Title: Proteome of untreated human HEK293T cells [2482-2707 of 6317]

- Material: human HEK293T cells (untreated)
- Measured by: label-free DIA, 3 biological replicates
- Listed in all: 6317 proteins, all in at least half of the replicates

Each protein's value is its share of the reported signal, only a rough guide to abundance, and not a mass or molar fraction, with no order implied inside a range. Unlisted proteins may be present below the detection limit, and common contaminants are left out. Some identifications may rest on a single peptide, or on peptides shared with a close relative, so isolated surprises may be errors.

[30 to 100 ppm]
symbol,name
A0A0B4J2A0,FGGY_N domain-containing protein
ABCC4,ATP-binding cassette sub-family C member 4
ACOT2/ACOT1,"Acyl-coenzyme A thioesterase 2, mitochondrial"
ACTR10,Actin-related protein 10
AFG2B,ATPase family gene 2 protein homolog B
AGTRAP,Type-1 angiotensin II receptor-associated protein
AMPD2,AMP deaminase 2
AP1G2,AP-1 complex subunit gamma-like 2
AP3M2,AP-3 complex subunit mu-2
AP5M1,AP-5 complex subunit mu-1
ASCC2,Activating signal cointegrator 1 complex subunit 2
ATP5F1D,"ATP synthase F(1) complex subunit delta, mitochondrial"
ATP5MJ,"ATP synthase F(0) complex subunit j, mitochondrial"
BCAT1,"Branched-chain-amino-acid aminotransferase, cytosolic"
BCCIP,BRCA2 and CDKN1A-interacting protein
BCKDK,Branched-chain alpha-ketoacid dehydrogenase kinase
BICD2,Protein bicaudal D homolog 2
BIRC5,Baculoviral IAP repeat-containing protein 5
BLTP3A,Bridge-like lipid transfer protein family member 3A
BOLA1,BolA-like protein 1
BRAT1,Integrator complex assembly factor BRAT1
BTAF1,TATA-binding protein-associated factor 172
C12orf57,Protein C10
CA8,Carbonic anhydrase-related protein
CADM1,Cell adhesion molecule 1
CASC3,Protein CASC3
CBS,Cystathionine beta-synthase
CBX8,Chromobox protein homolog 8
CCDC117,Coiled-coil domain-containing protein 117
CCDC137,Coiled-coil domain-containing protein 137
CCDC86,Coiled-coil domain-containing protein 86
CCNT1,Cyclin-T1
CCS,Copper chaperone for superoxide dismutase
CDC45,Cell division control protein 45 homolog
CEP43,Centrosomal protein 43
CHPT1,Cholinephosphotransferase 1
CLTB,Clathrin light chain B
CPT2,"Carnitine O-palmitoyltransferase 2, mitochondrial"
CRK,Adapter molecule crk
CRNKL1,Crooked neck-like protein 1
CSNK1A1,"Casein kinase 1, alpha 1, isoform CRA_d"
CTDSPL,CTD small phosphatase-like protein
CUTC,Copper homeostasis protein cutC homolog
DBT,"Lipoamide acyltransferase component of branched-chain alpha-keto acid dehydrogenase complex, mitochondrial"
DCAF13,DDB1- and CUL4-associated factor 13
DCK,Deoxycytidine kinase
DENR,Density-regulated protein
DERA,Deoxyribose-phosphate aldolase
DNAJC11,DnaJ homolog subfamily C member 11
DPF2,Zinc finger protein ubi-d4
DUSP12,Dual specificity protein phosphatase 12
EBF2,Transcription factor COE2
EFL1,Elongation factor-like GTPase 1
EIF5B,Eukaryotic translation initiation factor 5B
ELMO2,Engulfment and cell motility protein 2
ELOVL5,Very long chain fatty acid elongase 5
ELP3,Elongator complex protein 3
EMC8,ER membrane protein complex subunit 8
EPB41,Protein 4.1
EPS8L2,Epidermal growth factor receptor kinase substrate 8-like protein 2
ETHE1,"Persulfide dioxygenase ETHE1, mitochondrial"
FADD,FAS-associated death domain protein
FAF1,FAS-associated factor 1
FAM50A,Protein FAM50A
FASTKD5,"FAST kinase domain-containing protein 5, mitochondrial"
FXR2,RNA-binding protein FXR2
GAA,Lysosomal alpha-glucosidase
GABPA,GA-binding protein alpha chain
GCFC2,Intron Large complex component GCFC2
GFM2,"Ribosome-releasing factor 2, mitochondrial"
GINS4,DNA replication complex GINS protein SLD5
GLS,Glutaminase
GMFB,Glia maturation factor beta
GPC1,Glypican-1
GTF2E2,Transcription initiation factor IIE subunit beta
H2BC18/H2BC9,Histone H2B type 2-F
HECTD4,Probable E3 ubiquitin-protein ligase HECTD4
HIGD2A,"HIG1 domain family member 2A, mitochondrial"
HINT3,Adenosine 5'-monophosphoramidase HINT3
HIRIP3,HIRA-interacting protein 3
HMGN5,High mobility group nucleosome-binding domain-containing protein 5
HSPA14,Heat shock 70 kDa protein 14
HTATIP2,Protein HTATIP2
HYPK,Huntingtin-interacting protein K
IARS2,"Isoleucine--tRNA ligase, mitochondrial"
IBA57,"Iron-sulfur cluster assembly factor IBA57, mitochondrial"
IFT140,Intraflagellar transport protein 140 homolog
IGF1R,Insulin-like growth factor 1 receptor
ISY1,Pre-mRNA-splicing factor ISY1 homolog
KDM3B,Lysine-specific demethylase 3B
KIFC1,Kinesin-like protein KIFC1
LCLAT1,Lysocardiolipin acyltransferase 1
LIN28B,Protein lin-28 homolog B
LNPK,Endoplasmic reticulum junction formation protein lunapark
LYRM7,Complex III assembly factor LYRM7
MAP1LC3B2/MAP1LC3B,Microtubule-associated protein 1 light chain 3 beta 2
MAP7D2,MAP7 domain-containing protein 2
MAPKAP1,Target of rapamycin complex 2 subunit MAPKAP1
MARVELD1,MARVEL domain-containing protein 1
MBNL2,Muscleblind-like protein 2
MED4,Mediator of RNA polymerase II transcription subunit 4
MEPCE,7SK snRNA methylphosphate capping enzyme
METTL13,eEF1A lysine and N-terminal methyltransferase
MGST3,"Glutathione S-transferase 3, mitochondrial"
MLLT11,Protein AF1q
MON2,Protein MON2 homolog
MPHOSPH8,M-phase phosphoprotein 8
MRPL12,Large ribosomal subunit protein bL12m
MRPL3,Large ribosomal subunit protein uL3m
MRPS18B,Small ribosomal subunit protein mS40
MRPS21,Small ribosomal subunit protein bS21m
MRPS6,Small ribosomal subunit protein bS6m
MTOR,Serine/threonine-protein kinase mTOR
MYH14,Myosin-14
NCSTN,Nicastrin
NDRG1,Protein NDRG1
NDUFA6,NADH dehydrogenase [ubiquinone] 1 alpha subcomplex subunit 6
NECAP2,Adaptin ear-binding coat-associated protein 2
NEU1,Sialidase-1
NFYC,Nuclear transcription factor Y subunit gamma
NHP2,H/ACA ribonucleoprotein complex subunit 2
NIP7,60S ribosome subunit biogenesis protein NIP7 homolog
NLE1,Notchless protein homolog 1
NOMO1,BOS complex subunit NOMO1
NSMCE1,Non-structural maintenance of chromosomes element 1 homolog
NT5DC1,5'-nucleotidase domain-containing protein 1
NUDCD2,NudC domain-containing protein 2
NUDCD3,NudC domain-containing protein 3
NUDT16L1,Tudor-interacting repair regulator protein
NUDT3,Diphosphoinositol polyphosphate phosphohydrolase 1
NUP160,Nuclear pore complex protein Nup160
NUP205,Nuclear pore complex protein Nup205
PALS1,Protein PALS1
PAPSS1,Bifunctional 3'-phosphoadenosine 5'-phosphosulfate synthase 1
PAXBP1,PAX3- and PAX7-binding protein 1
PAXX,Protein PAXX
PDK1,"[Pyruvate dehydrogenase (acetyl-transferring)] kinase isozyme 1, mitochondrial"
PDLIM7,PDZ and LIM domain protein 7
PDPR,"Pyruvate dehydrogenase phosphatase regulatory subunit, mitochondrial"
PEX5,Peroxisomal targeting signal 1 receptor
PGK2,Phosphoglycerate kinase 2
PHF6,PHD finger protein 6
PITHD1,PITH domain-containing protein 1
PLGRKT,Plasminogen receptor (KT)
PLS1,Plastin-1
PNMA2,Paraneoplastic antigen Ma2
POGZ,Pogo transposable element with ZNF domain
PPM1B,Protein phosphatase 1B
PPM1F,Protein phosphatase 1F
PPP1R11,E3 ubiquitin-protein ligase PPP1R11
PRP4K,Serine/threonine-protein kinase PRP4 homolog
PRPS2,Ribose-phosphate pyrophosphokinase 2
PSME3IP1,PSME3-interacting protein
PTDSS1,Phosphatidylserine synthase 1
PTK7,Inactive tyrosine-protein kinase 7
PUM1,Pumilio homolog 1
QSER1,Glutamine and serine-rich protein 1
R3HCC1,R3H and coiled-coil domain-containing protein 1
RAB4A,Ras-related protein Rab-4A
RABIF,Guanine nucleotide exchange factor MSS4
RBM12B,RNA-binding protein 12B
RBM19,Probable RNA-binding protein 19
RBM27,RNA-binding protein 27
RBMS2,"RNA-binding motif, single-stranded-interacting protein 2"
REEP2,Receptor expression-enhancing protein 2
RELA,Transcription factor p65
RFK,Riboflavin kinase
RNF2,E3 ubiquitin-protein ligase RING2
RPIA,Ribose-5-phosphate isomerase
SEPTIN7,Septin-7
SERAC1,Protein SERAC1
SHTN1,Shootin-1
SKIC3,Superkiller complex protein 3
SLC25A1,"Tricarboxylate transport protein, mitochondrial"
SLC25A15,Mitochondrial ornithine transporter 1
SLC25A17,Peroxisomal membrane protein PMP34
SLC35F2,Solute carrier family 35 member F2
SLTM,SAFB-like transcription modulator
SMYD5,Protein-lysine N-trimethyltransferase SMYD5
SPC25,Kinetochore protein Spc25
SPTLC1,Serine palmitoyltransferase 1
SPTLC2,Serine palmitoyltransferase 2
SRP19,Signal recognition particle 19 kDa protein
SSR1,Translocon-associated protein subunit alpha
STAMBP,STAM-binding protein
STRN,Striatin
STX16,Syntaxin-16
STX17,Syntaxin-17
SUN2,SUN domain-containing protein 2
SUPV3L1,"ATP-dependent RNA helicase SUPV3L1, mitochondrial"
SYCP1,Synaptonemal complex protein 1
SYMPK,Symplekin
TACO1,Translational activator of cytochrome c oxidase 1
TARBP2,RISC-loading complex subunit TARBP2
TBC1D15,TBC1 domain family member 15
TBCD,Tubulin-specific chaperone D
TBCE,Tubulin-specific chaperone E
TIMM10B,Mitochondrial import inner membrane translocase subunit Tim10 B
TIMM17B,Mitochondrial import inner membrane translocase subunit Tim17-B
TIMM8B,Mitochondrial import inner membrane translocase subunit Tim8 B
TMED1,Transmembrane emp24 domain-containing protein 1
TOM1L1,TOM1-like protein 1
TPBG,Trophoblast glycoprotein
TPGS1,Tubulin polyglutamylase complex subunit 1
TRAF2,TNF receptor-associated factor 2
TUBA4B,Tubulin-like protein alpha-4B
TXLNA,Alpha-taxilin
UBAP2,Ubiquitin-associated protein 2
UBE2C,Ubiquitin-conjugating enzyme E2 C
UBE2Z,Ubiquitin-conjugating enzyme E2 Z
UBR5,E3 ubiquitin-protein ligase UBR5
UBR7,Putative E3 ubiquitin-protein ligase UBR7
VAMP3,Vesicle-associated membrane protein 3
VKORC1L1,Vitamin K epoxide reductase complex subunit 1-like protein 1
VPS36,Vacuolar protein-sorting-associated protein 36
WASHC5,WASH complex subunit 5
WASL,Actin nucleation-promoting factor WASL
WDHD1,WD repeat and HMG-box DNA-binding protein 1
WDR12,Ribosome biogenesis protein WDR12
WIPF2,WAS/WASL-interacting protein family member 2
XYLT2,Xylosyltransferase 2
YLPM1,YLP motif-containing protein 1
ZDHHC13,Palmitoyltransferase ZDHHC13
ZMYM3,Zinc finger MYM-type protein 3
ZMYM4,Zinc finger MYM-type protein 4
ZNF622,Cytoplasmic 60S subunit biogenesis factor ZNF622